== Rattus norvegicus Ift172, Intraflagellar transport protein 172 homolog ==

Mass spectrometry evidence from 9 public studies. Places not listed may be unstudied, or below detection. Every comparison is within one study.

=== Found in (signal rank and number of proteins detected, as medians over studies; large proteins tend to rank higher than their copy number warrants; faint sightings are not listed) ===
- spermatocytes: no. 1700 of 4300 (1 study)
- spermatids: no. 1700 of 4200 (1 study)
- heart primordium: no. 2300 of 7200 (1 study)
- testis: no. 1600 of 3000 (4 studies, 1300 to 2000)
- primitive heart tube: no. 2500 of 7100 (1 study)
- frontal cortex: no. 4100 of 6700 (1 study)
- neurointermediate lobe of pituitary: no. 4600 of 7300 (2 studies, 3900 to 5400)

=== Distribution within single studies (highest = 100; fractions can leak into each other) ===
- testis 100, lung 13, kidney 5

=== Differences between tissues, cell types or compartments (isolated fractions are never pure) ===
- testis vs liver, both fresh frozen [Rattus norvegicus]: 2.1x higher (n=4)
- testis vs kidney [Rattus norvegicus]: 10x higher (n=4)